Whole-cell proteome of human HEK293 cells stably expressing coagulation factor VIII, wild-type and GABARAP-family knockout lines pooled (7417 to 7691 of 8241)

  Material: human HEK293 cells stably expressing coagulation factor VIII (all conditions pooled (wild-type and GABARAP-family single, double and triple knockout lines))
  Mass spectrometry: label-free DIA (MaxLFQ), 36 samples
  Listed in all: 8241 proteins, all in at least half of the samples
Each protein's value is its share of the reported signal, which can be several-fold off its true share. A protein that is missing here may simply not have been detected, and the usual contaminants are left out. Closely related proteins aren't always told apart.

7417. TRIM58 (E3 ubiquitin-protein ligase TRIM58) [Q8NG06] [2.8 ppm, found in 33 of 36]
7418. LY75 (Lymphocyte antigen 75) [O60449] [2.8 ppm, found in 35 of 36]
7419. ZSCAN26 (Zinc finger and SCAN domain-containing protein 26) [Q16670] [2.8 ppm]
7420. TCTN3 (Tectonic-3) [Q6NUS6] [2.8 ppm, found in 35 of 36]
7421. GATA4 (Transcription factor GATA-4) [P43694] [2.8 ppm]
7422. PIGA (Phosphatidylinositol N-acetylglucosaminyltransferase subunit A) [P37287] [2.8 ppm]
7423. GNPTAB (N-acetylglucosamine-1-phosphotransferase subunits alpha/beta) [Q3T906] [2.8 ppm]
7424. CNTNAP4 (Contactin-associated protein-like 4) [Q9C0A0] [2.8 ppm, found in 29 of 36]
7425. ZNF136 (Zinc finger protein 136) [P52737] [2.8 ppm, found in 31 of 36]
7426. SCOC (Short coiled-coil protein) [Q9UIL1] [2.8 ppm, found in 31 of 36]
7427. TADA2A (Transcriptional adapter 2-alpha) [O75478] [2.8 ppm]
7428. ZSCAN21 (Zinc finger and SCAN domain-containing protein 21) [Q9Y5A6] [2.8 ppm]
7429. ZNF580 (Zinc finger protein 580) [Q9UK33] [2.8 ppm, found in 35 of 36]
7430. PDE8A (High affinity cAMP-specific and IBMX-insensitive 3',5'-cyclic phosphodiesterase 8A) [O60658] [2.8 ppm]
7431. CHPF (Chondroitin sulfate synthase 2) [Q8IZ52] [2.8 ppm]
7432. FLRT2 (Leucine-rich repeat transmembrane protein FLRT2) [O43155] [2.8 ppm]
7433. PYURF (Protein preY, mitochondrial) [Q96I23] [2.7 ppm, found in 32 of 36]
7434. BST2 (Bone marrow stromal antigen 2) [Q10589] [2.7 ppm, found in 25 of 36]
7435. FOXJ2 (Forkhead box protein J2) [Q9P0K8] [2.7 ppm]
7436. NEU3 (Sialidase-3) [Q9UQ49] [2.7 ppm]
7437. NEBL (Nebulette) [O76041] [2.7 ppm]
7438. TSHZ3 (Teashirt homolog 3) [Q63HK5] [2.7 ppm]
7439. NBEAL2 (Neurobeachin-like protein 2) [Q6ZNJ1] [2.7 ppm]
7440. WWP1 (NEDD4-like E3 ubiquitin-protein ligase WWP1) [Q9H0M0] [2.7 ppm]
7441. KBTBD4 (Kelch repeat and BTB domain-containing protein 4) [Q9NVX7] [2.7 ppm]
7442. HYCC2 (Hyccin 2) [Q8IXS8] [2.7 ppm, found in 35 of 36]
7443. YDJC (Carbohydrate deacetylase) [A8MPS7] [2.7 ppm, found in 26 of 36]
7444. UPF3A (Regulator of nonsense transcripts 3A) [Q9H1J1] [2.7 ppm]
7445. CCDC77 (Coiled-coil domain-containing protein 77) [Q9BR77] [2.7 ppm, found in 35 of 36]
7446. MFHAS1 (Malignant fibrous histiocytoma-amplified sequence 1) [Q9Y4C4] [2.7 ppm]
7447. CCN3 (CCN family member 3) [P48745] [2.7 ppm, found in 30 of 36]
7448. ZNF625 (Zinc finger protein 625) [Q96I27] [2.7 ppm, found in 35 of 36]
7449. USP42 (Ubiquitin carboxyl-terminal hydrolase 42) [Q9H9J4] [2.7 ppm]
7450. KANSL2 (KAT8 regulatory NSL complex subunit 2) [Q9H9L4] [2.7 ppm]
7451. SPATA33 (Spermatogenesis-associated protein 33) [Q96N06] [2.7 ppm]
7452. FASTKD3 (FAST kinase domain-containing protein 3, mitochondrial) [Q14CZ7] [2.7 ppm]
7453. SLC39A6 (Zinc transporter ZIP6) [Q13433] [2.7 ppm]
7454. RFWD3 (E3 ubiquitin-protein ligase RFWD3) [Q6PCD5] [2.7 ppm]
7455. RNF168 (E3 ubiquitin-protein ligase RNF168) [Q8IYW5] [2.7 ppm]
7456. SNAPC3 (snRNA-activating protein complex subunit 3) [Q92966] [2.7 ppm]
7457. CLN3 (Battenin) [Q13286] [2.7 ppm]
7458. ZNF460 (Zinc finger protein 460) [Q14592] [2.7 ppm]
7459. CASP8AP2 (CASP8-associated protein 2) [Q9UKL3] [2.7 ppm]
7460. HOXD11 (Homeobox protein Hox-D11) [P31277] [2.7 ppm, found in 35 of 36]
7461. PHLPP1 (PH domain leucine-rich repeat-containing protein phosphatase 1) [O60346] [2.7 ppm]
7462. PITX1 (Pituitary homeobox 1) [P78337] [2.7 ppm]
7463. ANTXR2 (Anthrax toxin receptor 2) [P58335] [2.7 ppm]
7464. CDIN1 (CDAN1-interacting nuclease 1) [Q9Y2V0] [2.7 ppm]
7465. ALMS1 (Centrosome-associated protein ALMS1) [Q8TCU4] [2.7 ppm]
7466. FAM174A (Membrane protein FAM174A) [Q8TBP5] [2.7 ppm, found in 31 of 36]
7467. AMER1 (APC membrane recruitment protein 1) [Q5JTC6] [2.7 ppm]
7468. VDR (Vitamin D3 receptor) [P11473] [2.6 ppm, found in 28 of 36]
7469. PHC1 (Polyhomeotic-like protein 1) [P78364] [2.6 ppm]
7470. SLC5A3 (Sodium/myo-inositol cotransporter) [P53794] [2.6 ppm, found in 34 of 36]
7471. NRP2 (Neuropilin-2) [O60462] [2.6 ppm, found in 35 of 36]
7472. BCDIN3D (RNA 5'-monophosphate methyltransferase) [Q7Z5W3] [2.6 ppm]
7473. CADM4 (Cell adhesion molecule 4) [Q8NFZ8] [2.6 ppm]
7474. ANKRD35 (Ankyrin repeat domain-containing protein 35) [Q8N283] [2.6 ppm]
7475. CDKN1A (Cyclin-dependent kinase inhibitor 1) [P38936] [2.6 ppm, found in 29 of 36]
7476. TEAD4 (Transcriptional enhancer factor TEF-3) [Q15561] [2.6 ppm]
7477. RPP25 (Ribonuclease P protein subunit p25) [Q9BUL9] [2.6 ppm]
7478. SOX5 (Transcription factor SOX-5) [P35711] [2.6 ppm, found in 31 of 36]
7479. FURIN (Furin) [P09958] [2.6 ppm]
7480. CIB1 (Calcium and integrin-binding protein 1) [Q99828] [2.6 ppm, found in 33 of 36]
7481. SLC26A2 (Sulfate transporter) [P50443] [2.6 ppm]
7482. LYRM1 (LYR motif-containing protein 1) [O43325] [2.6 ppm, found in 35 of 36]
7483. SLC25A52/SLC25A51 (Mitochondrial nicotinamide adenine dinucleotide transporter SLC25A52) [Q3SY17] [2.6 ppm]
7484. EPB41L1 (Band 4.1-like protein 1) [Q9H4G0] [2.6 ppm]
7485. SFXN5 (Sideroflexin-5) [Q8TD22] [2.6 ppm, found in 33 of 36]
7486. ZNHIT1 (Zinc finger HIT domain-containing protein 1) [O43257] [2.6 ppm, found in 35 of 36]
7487. SIRT7 (NAD-dependent protein deacetylase sirtuin-7) [Q9NRC8] [2.6 ppm, found in 29 of 36]
7488. ZBTB9 (Zinc finger and BTB domain-containing protein 9) [Q96C00] [2.6 ppm, found in 32 of 36]
7489. PKIB (cAMP-dependent protein kinase inhibitor beta) [Q9C010] [2.6 ppm]
7490. ARID3B (AT-rich interactive domain-containing protein 3B) [Q8IVW6] [2.6 ppm, found in 35 of 36]
7491. RNF8 (E3 ubiquitin-protein ligase RNF8) [O76064] [2.6 ppm, found in 30 of 36]
7492. PEX13 (Peroxisomal membrane protein PEX13) [Q92968] [2.6 ppm]
7493. GALNT13 (Polypeptide N-acetylgalactosaminyltransferase 13) [Q8IUC8] [2.6 ppm, found in 34 of 36]
7494. ABCA2 (ATP-binding cassette sub-family A member 2) [Q9BZC7] [2.6 ppm, found in 33 of 36]
7495. PLEKHO1 (Pleckstrin homology domain-containing family O member 1) [Q53GL0] [2.6 ppm]
7496. AHDC1 (Transcription factor Gibbin) [Q5TGY3] [2.6 ppm]
7497. PABPC4L (Polyadenylate-binding protein 4-like) [P0CB38] [2.6 ppm]
7498. ZFYVE26 (Zinc finger FYVE domain-containing protein 26) [Q68DK2] [2.6 ppm]
7499. EEPD1 (Endonuclease/exonuclease/phosphatase family domain-containing protein 1) [Q7L9B9] [2.6 ppm, found in 34 of 36]
7500. SREK1IP1 (Protein SREK1IP1) [Q8N9Q2] [2.6 ppm]
7501. MECOM (Histone-lysine N-methyltransferase MECOM) [Q03112] [2.6 ppm]
7502. FAM234A (Protein FAM234A) [Q9H0X4] [2.6 ppm]
7503. RWDD3 (RWD domain-containing protein 3) [Q9Y3V2] [2.6 ppm]
7504. SLC25A33 (Solute carrier family 25 member 33) [Q9BSK2] [2.6 ppm]
7505. TGIF2 (Homeobox protein TGIF2) [Q9GZN2] [2.6 ppm]
7506. NOS1AP (Carboxyl-terminal PDZ ligand of neuronal nitric oxide synthase protein) [O75052] [2.6 ppm, found in 35 of 36]
7507. OTUB2 (Ubiquitin thioesterase OTUB2) [Q96DC9] [2.5 ppm]
7508. ZNF121 (Zinc finger protein 121) [P58317] [2.5 ppm]
7509. C12orf57 (Protein C10) [Q99622] [2.5 ppm, found in 33 of 36]
7510. MBD1 (Methyl-CpG-binding domain protein 1) [Q9UIS9] [2.5 ppm, found in 35 of 36]
7511. FGD4 (FYVE, RhoGEF and PH domain-containing protein 4) [Q96M96] [2.5 ppm, found in 31 of 36]
7512. ACADL (Long-chain specific acyl-CoA dehydrogenase, mitochondrial) [P28330] [2.5 ppm, found in 29 of 36]
7513. SARDH (Sarcosine dehydrogenase, mitochondrial) [Q9UL12] [2.5 ppm, found in 32 of 36]
7514. STIL (SCL-interrupting locus protein) [Q15468] [2.5 ppm]
7515. DTD2 (D-aminoacyl-tRNA deacylase 2) [Q96FN9] [2.5 ppm]
7516. GYG2 (Glycogenin-2) [O15488] [2.5 ppm, found in 34 of 36]
7517. TBCCD1 (TBCC domain-containing protein 1) [Q9NVR7] [2.5 ppm]
7518. UNC5B (Netrin receptor UNC5B) [Q8IZJ1] [2.5 ppm]
7519. FBN2 (Fibrillin-2) [P35556] [2.5 ppm, found in 34 of 36]
7520. DEF6 (Differentially expressed in FDCP 6 homolog) [Q9H4E7] [2.5 ppm]
7521. RMDN2 (Regulator of microtubule dynamics protein 2) [Q96LZ7] [2.5 ppm, found in 35 of 36]
7522. RNFT1 (E3 ubiquitin-protein ligase RNFT1) [Q5M7Z0] [2.5 ppm, found in 34 of 36]
7523. TIFA (TRAF-interacting protein with FHA domain-containing protein A) [Q96CG3] [2.5 ppm, found in 30 of 36]
7524. KANK2 (KN motif and ankyrin repeat domain-containing protein 2) [Q63ZY3] [2.5 ppm]
7525. VGLL4 (Transcription cofactor vestigial-like protein 4) [Q14135] [2.5 ppm]
7526. SREBF2 (Sterol regulatory element-binding protein 2) [Q12772] [2.5 ppm]
7527. FANCG (Fanconi anemia group G protein) [O15287] [2.5 ppm]
7528. CADPS2 (Calcium-dependent secretion activator 2) [Q86UW7] [2.5 ppm]
7529. PIGN (GPI ethanolamine phosphate transferase 1) [O95427] [2.5 ppm]
7530. WWC3 (Protein WWC3) [Q9ULE0] [2.5 ppm, found in 26 of 36]
7531. TRAPPC6A (Trafficking protein particle complex subunit 6A) [O75865] [2.5 ppm, found in 34 of 36]
7532. SH3RF1 (E3 ubiquitin-protein ligase SH3RF1) [Q7Z6J0] [2.5 ppm]
7533. FZD6 (Frizzled-6) [O60353] [2.5 ppm]
7534. DHX32 (Putative pre-mRNA-splicing factor ATP-dependent RNA helicase DHX32) [Q7L7V1] [2.5 ppm]
7535. PPARGC1B (Peroxisome proliferator-activated receptor gamma coactivator 1-beta) [Q86YN6] [2.5 ppm]
7536. ATF6B (Cyclic AMP-dependent transcription factor ATF-6 beta) [Q99941] [2.5 ppm, found in 30 of 36]
7537. KLHL8 (Kelch-like protein 8) [Q9P2G9] [2.5 ppm]
7538. GRIP1 (Glutamate receptor-interacting protein 1) [Q9Y3R0] [2.5 ppm]
7539. C6orf47 (Uncharacterized protein C6orf47) [O95873] [2.5 ppm, found in 35 of 36]
7540. FIGN (Fidgetin) [Q5HY92] [2.5 ppm, found in 33 of 36]
7541. EDARADD (Ectodysplasin-A receptor-associated adapter protein) [Q8WWZ3] [2.4 ppm, found in 33 of 36]
7542. RAP1GAP2 (Rap1 GTPase-activating protein 2) [Q684P5] [2.4 ppm, found in 35 of 36]
7543. SDK1 (Protein sidekick-1) [Q7Z5N4] [2.4 ppm]
7544. TBCK (TBC domain-containing protein kinase-like protein) [Q8TEA7] [2.4 ppm]
7545. SLC25A26 (Mitochondrial S-adenosylmethionine carrier protein) [Q70HW3] [2.4 ppm]
7546. DOP1B (Protein DOP1B) [Q9Y3R5] [2.4 ppm]
7547. NUDT8 (Mitochondrial coenzyme A diphosphatase NUDT8) [Q8WV74] [2.4 ppm, found in 35 of 36]
7548. MEGF8 (Multiple epidermal growth factor-like domains protein 8) [Q7Z7M0] [2.4 ppm]
7549. RASSF9 (Ras association domain-containing protein 9) [O75901] [2.4 ppm]
7550. SELENOS (Selenoprotein S) [Q9BQE4] [2.4 ppm]
7551. C16orf87 (UPF0547 protein C16orf87) [Q6PH81] [2.4 ppm]
7552. GATA2 (Endothelial transcription factor GATA-2) [P23769] [2.4 ppm]
7553. PEX6 (Peroxisomal ATPase PEX6) [Q13608] [2.4 ppm, found in 31 of 36]
7554. ABTB3 (Ankyrin repeat- and BTB/POZ domain-containing protein 3) [A6QL63] [2.4 ppm, found in 31 of 36]
7555. CCNDBP1 (Cyclin-D1-binding protein 1) [O95273] [2.4 ppm, found in 27 of 36]
7556. AMOT (Angiomotin) [Q4VCS5] [2.4 ppm, found in 33 of 36]
7557. OGFRL1 (Opioid growth factor receptor-like protein 1) [Q5TC84] [2.4 ppm]
7558. CCDC71L (Coiled-coil domain-containing protein 71L) [Q8N9Z2] [2.4 ppm]
7559. CCDC28B (Coiled-coil domain-containing protein 28B) [Q9BUN5] [2.4 ppm]
7560. FCHSD1 (F-BAR and double SH3 domains protein 1) [Q86WN1] [2.4 ppm, found in 34 of 36]
7561. TAF1D (TATA box-binding protein-associated factor RNA polymerase I subunit D) [Q9H5J8] [2.4 ppm, found in 35 of 36]
7562. ARL5B (ADP-ribosylation factor-like protein 5B) [Q96KC2] [2.4 ppm, found in 35 of 36]
7563. MGAT4B (Alpha-1,3-mannosyl-glycoprotein 4-beta-N-acetylglucosaminyltransferase B) [Q9UQ53] [2.4 ppm, found in 35 of 36]
7564. ITPRIPL1 (Inositol 1,4,5-trisphosphate receptor-interacting protein-like 1) [Q6GPH6] [2.4 ppm]
7565. MAPKBP1 (Mitogen-activated protein kinase-binding protein 1) [O60336] [2.4 ppm]
7566. STARD3 (StAR-related lipid transfer protein 3) [Q14849] [2.4 ppm, found in 30 of 36]
7567. UBXN2B (UBX domain-containing protein 2B) [Q14CS0] [2.4 ppm]
7568. ADGRL1 (Adhesion G protein-coupled receptor L1) [O94910] [2.4 ppm]
7569. EIF4E3 (Eukaryotic translation initiation factor 4E type 3) [Q8N5X7] [2.4 ppm, found in 34 of 36]
7570. LRP6 (Low-density lipoprotein receptor-related protein 6) [O75581] [2.4 ppm, found in 34 of 36]
7571. TIGD1 (Tigger transposable element-derived protein 1) [Q96MW7] [2.4 ppm]
7572. RAB43 (Ras-related protein Rab-43) [Q86YS6] [2.4 ppm, found in 35 of 36]
7573. CEP120 (Centrosomal protein of 120 kDa) [Q8N960] [2.4 ppm]
7574. PDE4D (3',5'-cyclic-AMP phosphodiesterase 4D) [Q08499] [2.4 ppm]
7575. PTPN18 (Tyrosine-protein phosphatase non-receptor type 18) [Q99952] [2.4 ppm]
7576. EVPL (Envoplakin) [Q92817] [2.3 ppm, found in 21 of 36]
7577. DNAJC24 (DnaJ homolog subfamily C member 24) [Q6P3W2] [2.3 ppm, found in 30 of 36]
7578. CARD10 (Caspase recruitment domain-containing protein 10) [Q9BWT7] [2.3 ppm, found in 27 of 36]
7579. LIMK2 (LIM domain kinase 2) [P53671] [2.3 ppm, found in 32 of 36]
7580. MET (Hepatocyte growth factor receptor) [P08581] [2.3 ppm]
7581. ITM2B (Integral membrane protein 2B) [Q9Y287] [2.3 ppm]
7582. ARMCX5 (Armadillo repeat-containing X-linked protein 5) [Q6P1M9] [2.3 ppm, found in 27 of 36]
7583. PHETA1 (Sesquipedalian-1) [Q8N4B1] [2.3 ppm]
7584. AXIN1 (Axin-1) [O15169] [2.3 ppm]
7585. SNX21 (Sorting nexin-21) [Q969T3] [2.3 ppm]
7586. MIS18BP1 (Mis18-binding protein 1) [Q6P0N0] [2.3 ppm]
7587. CELSR1 (Cadherin EGF LAG seven-pass G-type receptor 1) [Q9NYQ6] [2.3 ppm, found in 35 of 36]
7588. TATDN2 (3'-5' RNA nuclease TATDN2) [Q93075] [2.3 ppm]
7589. KCTD17 (BTB/POZ domain-containing protein KCTD17) [Q8N5Z5] [2.3 ppm, found in 35 of 36]
7590. SAMD8 (Sphingomyelin synthase-related protein 1) [Q96LT4] [2.3 ppm, found in 35 of 36]
7591. TMEM63A (Mechanosensitive cation channel TMEM63A) [O94886] [2.3 ppm]
7592. SLC35A1 (CMP-sialic acid transporter) [P78382] [2.3 ppm]
7593. XYLT2 (Xylosyltransferase 2) [Q9H1B5] [2.3 ppm]
7594. PEX2 (Peroxisome biogenesis factor 2) [P28328] [2.3 ppm, found in 26 of 36]
7595. SFR1 (Swi5-dependent recombination DNA repair protein 1 homolog) [Q86XK3] [2.3 ppm]
7596. YJU2B (Probable splicing factor YJU2B) [P13994] [2.3 ppm, found in 27 of 36]
7597. PRKAR1B (cAMP-dependent protein kinase type I-beta regulatory subunit) [P31321] [2.3 ppm, found in 34 of 36]
7598. CCDC14 (Coiled-coil domain-containing protein 14) [Q49A88] [2.3 ppm]
7599. TRIM37 (E3 ubiquitin-protein ligase TRIM37) [O94972] [2.3 ppm]
7600. SLC43A1 (Large neutral amino acids transporter small subunit 3) [O75387] [2.3 ppm, found in 34 of 36]
7601. CTSF (Cathepsin F) [Q9UBX1] [2.3 ppm, found in 34 of 36]
7602. TENT4A (Terminal nucleotidyltransferase 4A) [Q5XG87] [2.3 ppm]
7603. THAP3 (THAP domain-containing protein 3) [Q8WTV1] [2.3 ppm, found in 35 of 36]
7604. SDC1 (Syndecan-1) [P18827] [2.3 ppm, found in 30 of 36]
7605. KIF18A (Kinesin-like protein KIF18A) [Q8NI77] [2.3 ppm]
7606. PCGF2 (Polycomb group RING finger protein 2) [P35227] [2.3 ppm]
7607. RFX7 (DNA-binding protein RFX7) [Q2KHR2] [2.3 ppm]
7608. OGDHL (2-oxoglutarate dehydrogenase-like, mitochondrial) [Q9ULD0] [2.3 ppm]
7609. FANCE (Fanconi anemia group E protein) [Q9HB96] [2.3 ppm, found in 35 of 36]
7610. MDM4 (Protein Mdm4) [O15151] [2.3 ppm, found in 35 of 36]
7611. RAB36 (Ras-related protein Rab-36) [O95755] [2.3 ppm, found in 28 of 36]
7612. VCPKMT (Protein N-lysine methyltransferase METTL21D) [Q9H867] [2.3 ppm]
7613. SLX4IP (Protein SLX4IP) [Q5VYV7] [2.3 ppm]
7614. GAS6 (Growth arrest-specific protein 6) [Q14393] [2.3 ppm, found in 35 of 36]
7615. GABARAPL1 (Gamma-aminobutyric acid receptor-associated protein-like 1) [Q9H0R8] [2.2 ppm, found in 21 of 36]
7616. MTMR8 (Phosphatidylinositol-3,5-bisphosphate 3-phosphatase MTMR8) [Q96EF0] [2.2 ppm]
7617. ALPL (Alkaline phosphatase, tissue-nonspecific isozyme) [P05186] [2.2 ppm, found in 35 of 36]
7618. TMEM9B (Transmembrane protein 9B) [Q9NQ34] [2.2 ppm, found in 28 of 36]
7619. RRAGD (Ras-related GTP-binding protein D) [Q9NQL2] [2.2 ppm, found in 34 of 36]
7620. JADE1 (Protein Jade-1) [Q6IE81] [2.2 ppm]
7621. NAB1 (NGFI-A-binding protein 1) [Q13506] [2.2 ppm, found in 24 of 36]
7622. ROR1 (Inactive tyrosine-protein kinase transmembrane receptor ROR1) [Q01973] [2.2 ppm, found in 35 of 36]
7623. MAPDA (N6-Methyl-AMP deaminase) [Q6DHV7] [2.2 ppm, found in 35 of 36]
7624. TMEM120A (Transmembrane protein 120A) [Q9BXJ8] [2.2 ppm]
7625. ZNF608 (Zinc finger protein 608) [Q9ULD9] [2.2 ppm]
7626. MRM1 (rRNA methyltransferase 1, mitochondrial) [Q6IN84] [2.2 ppm]
7627. FRMD6 (FERM domain-containing protein 6) [Q96NE9] [2.2 ppm, found in 35 of 36]
7628. DNMT3B (DNA (cytosine-5)-methyltransferase 3B) [Q9UBC3] [2.2 ppm, found in 35 of 36]
7629. IL1RAP (Interleukin-1 receptor accessory protein) [Q9NPH3] [2.2 ppm, found in 35 of 36]
7630. PAG1 (Phosphoprotein associated with glycosphingolipid-enriched microdomains 1) [Q9NWQ8] [2.2 ppm, found in 34 of 36]
7631. CEP152 (Centrosomal protein of 152 kDa) [O94986] [2.2 ppm, found in 34 of 36]
7632. MLXIP (MLX-interacting protein) [Q9HAP2] [2.2 ppm]
7633. FIZ1 (Flt3-interacting zinc finger protein 1) [Q96SL8] [2.2 ppm]
7634. GIPC3 (PDZ domain-containing protein GIPC3) [Q8TF64] [2.2 ppm, found in 32 of 36]
7635. MLLT3 (Protein AF-9) [P42568] [2.2 ppm]
7636. EZH1 (Histone-lysine N-methyltransferase EZH1) [Q92800] [2.2 ppm, found in 31 of 36]
7637. SLC27A6 (Long-chain fatty acid transport protein 6) [Q9Y2P4] [2.2 ppm]
7638. EFCAB14 (EF-hand calcium-binding domain-containing protein 14) [O75071] [2.2 ppm]
7639. PCMTD2 (Protein-L-isoaspartate O-methyltransferase domain-containing protein 2) [Q9NV79] [2.2 ppm, found in 32 of 36]
7640. RND3 (Rho-related GTP-binding protein RhoE) [P61587] [2.2 ppm]
7641. PGGHG (Protein-glucosylgalactosylhydroxylysine glucosidase) [Q32M88] [2.2 ppm, found in 32 of 36]
7642. E2F7 (Transcription factor E2F7) [Q96AV8] [2.2 ppm]
7643. ZNF445 (Zinc finger protein 445) [P59923] [2.2 ppm, found in 35 of 36]
7644. MAST4 (Microtubule-associated serine/threonine-protein kinase 4) [O15021] [2.2 ppm, found in 32 of 36]
7645. RTN2 (Reticulon-2) [O75298] [2.2 ppm, found in 34 of 36]
7646. NUDT18 (8-oxo-dGDP phosphatase NUDT18) [Q6ZVK8] [2.2 ppm, found in 34 of 36]
7647. HOXD13 (Homeobox protein Hox-D13) [P35453] [2.2 ppm]
7648. KDELR2 (ER lumen protein-retaining receptor 2) [P33947] [2.2 ppm]
7649. PYROXD1 (Pyridine nucleotide-disulfide oxidoreductase domain-containing protein 1) [Q8WU10] [2.2 ppm]
7650. ENPP4 (Bis(5'-adenosyl)-triphosphatase ENPP4) [Q9Y6X5] [2.2 ppm]
7651. GPD1 (Glycerol-3-phosphate dehydrogenase [NAD(+)], cytoplasmic) [P21695] [2.2 ppm, found in 29 of 36]
7652. TMEM98 (Transmembrane protein 98) [Q9Y2Y6] [2.2 ppm, found in 29 of 36]
7653. ZNF845 (Zinc finger protein 845) [Q96IR2] [2.2 ppm]
7654. DEPDC5 (GATOR1 complex protein DEPDC5) [O75140] [2.2 ppm, found in 33 of 36]
7655. CABLES1 (CDK5 and ABL1 enzyme substrate 1) [Q8TDN4] [2.2 ppm, found in 35 of 36]
7656. ETV3 (ETS translocation variant 3) [P41162] [2.2 ppm]
7657. ZNF362 (Zinc finger protein 362) [Q5T0B9] [2.2 ppm, found in 35 of 36]
7658. NOTCH1 (Neurogenic locus notch homolog protein 1) [P46531] [2.2 ppm, found in 33 of 36]
7659. P2RX4 (P2X purinoceptor 4) [Q99571] [2.2 ppm, found in 34 of 36]
7660. ZNF791 (Zinc finger protein 791) [Q3KP31] [2.2 ppm]
7661. BTRC (F-box/WD repeat-containing protein 1A) [Q9Y297] [2.2 ppm]
7662. BCORL1 (BCL-6 corepressor-like protein 1) [Q5H9F3] [2.2 ppm]
7663. EPHX2 (Bifunctional epoxide hydrolase 2) [P34913] [2.1 ppm, found in 29 of 36]
7664. AJUBA (LIM domain-containing protein ajuba) [Q96IF1] [2.1 ppm]
7665. PARP4 (Protein mono-ADP-ribosyltransferase PARP4) [Q9UKK3] [2.1 ppm]
7666. TICAM1 (TIR domain-containing adapter molecule 1) [Q8IUC6] [2.1 ppm, found in 30 of 36]
7667. SLC52A2 (Solute carrier family 52, riboflavin transporter, member 2) [Q9HAB3] [2.1 ppm, found in 25 of 36]
7668. INPP5J (Phosphatidylinositol 4,5-bisphosphate 5-phosphatase A) [Q15735] [2.1 ppm, found in 34 of 36]
7669. MAFG (Transcription factor MafG) [O15525] [2.1 ppm, found in 35 of 36]
7670. VANGL2 (Vang-like protein 2) [Q9ULK5] [2.1 ppm]
7671. ZDHHC7 (Palmitoyltransferase ZDHHC7) [Q9NXF8] [2.1 ppm]
7672. LPAR1 (Lysophosphatidic acid receptor 1) [Q92633] [2.1 ppm]
7673. DCAF4 (DDB1- and CUL4-associated factor 4) [Q8WV16] [2.1 ppm]
7674. SLC7A6OS (Probable RNA polymerase II nuclear localization protein SLC7A6OS) [Q96CW6] [2.1 ppm]
7675. ICAM5 (Intercellular adhesion molecule 5) [Q9UMF0] [2.1 ppm]
7676. C3orf38 (Uncharacterized protein C3orf38) [Q5JPI3] [2.1 ppm]
7677. FAM135A (Protein FAM135A) [Q9P2D6] [2.1 ppm, found in 35 of 36]
7678. ALX1 (ALX homeobox protein 1) [Q15699] [2.1 ppm, found in 35 of 36]
7679. SLC6A11 (Sodium- and chloride-dependent GABA transporter 3) [P48066] [2.1 ppm, found in 35 of 36]
7680. GALNT11 (Polypeptide N-acetylgalactosaminyltransferase 11) [Q8NCW6] [2.1 ppm, found in 26 of 36]
7681. RAB39A (Ras-related protein Rab-39A) [Q14964] [2.1 ppm, found in 31 of 36]
7682. TNRC18 (Trinucleotide repeat-containing gene 18 protein) [O15417] [2.1 ppm]
7683. DAAM1 (Disheveled-associated activator of morphogenesis 1) [Q9Y4D1] [2.1 ppm]
7684. CMC4 (Cx9C motif-containing protein 4) [P56277] [2.1 ppm, found in 29 of 36]
7685. ITGA3 (Integrin alpha-3) [P26006] [2.1 ppm, found in 34 of 36]
7686. C1orf159 (Uncharacterized protein C1orf159) [Q96HA4] [2.1 ppm, found in 35 of 36]
7687. RASSF7 (Ras association domain-containing protein 7) [Q02833] [2.1 ppm]
7688. CDK10 (Cyclin-dependent kinase 10) [Q15131] [2.1 ppm, found in 31 of 36]
7689. DGCR6 (Protein DGCR6) [Q14129] [2.1 ppm]
7690. ANKS3 (Ankyrin repeat and SAM domain-containing protein 3) [Q6ZW76] [2.1 ppm, found in 33 of 36]
7691. KLHL41 (Kelch-like protein 41) [O60662] [2.1 ppm, found in 27 of 36]